== Slc22a23 Solute carrier family 22 member 23 in Rattus norvegicus ==

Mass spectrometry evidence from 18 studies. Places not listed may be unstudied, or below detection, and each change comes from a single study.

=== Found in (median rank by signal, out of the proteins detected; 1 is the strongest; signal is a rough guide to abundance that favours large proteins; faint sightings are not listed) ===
- lateral septum	rank 1300 of 3800 (1 study)
- nucleus accumbens	rank 1900 of 5900 (2 studies, 1700 to 2100)
- brain	rank 1900 of 2800 (3 studies, 1700 to 2300)
- hippocampus	rank 3200 of 6800 (4 studies, 2900 to 3500)
- medial prefrontal cortex	rank 2600 of 4500 (1 study)
- medial amygdala	rank 2700 of 4500 (1 study)
- spinal cord	rank 3500 of 6200 (3 studies, 2000 to 3800)
- frontal cortex	rank 3700 of 6700 (1 study)
- glomerulus	rank 3700 of 6200 (1 study)
- kidney tubules	rank 3900 of 5900 (1 study)
- neurointermediate lobe of pituitary	rank 5000 of 7800 (1 study)

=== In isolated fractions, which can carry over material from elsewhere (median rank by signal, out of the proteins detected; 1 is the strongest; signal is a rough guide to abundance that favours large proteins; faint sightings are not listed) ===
- cortical neurons, cell surface	rank 56 of 830 (1 study)

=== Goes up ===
- spontaneously hypertensive vs Wistar Kyoto rats, both 40 weeks old, in frontal cortex of 40-week-old rats: 2.4x (n=4)